Title: Sus scrofa CORO7 Coronin

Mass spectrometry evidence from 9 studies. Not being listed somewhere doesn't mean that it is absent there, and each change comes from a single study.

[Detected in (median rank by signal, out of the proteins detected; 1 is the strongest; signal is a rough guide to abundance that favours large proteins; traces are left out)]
- peripheral blood mononuclear cells — no. 92 of 2800 (1 study)
- lung — no. 1300 of 6100 (1 study)
- caudate nucleus — no. 1300 of 5100 (1 study)
- pancreas — no. 1700 of 6500 (2 studies, 1600 to 1800)
- anterior pituitary cells — no. 1900 of 6400 (1 study)
- cerebral cortex — no. 1700 of 4600 (1 study)
- pancreatic ductal organoids — no. 2400 of 8300 (1 study)
- longissimus dorsi muscle — no. 3500 of 5100 (1 study)

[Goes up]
- skeletal muscle (tibialis cranialis) of 3.5-month-old pigs | Duchenne muscular dystrophy model (DMD exon 52 deletion) vs wild type | 2.6× (n=3)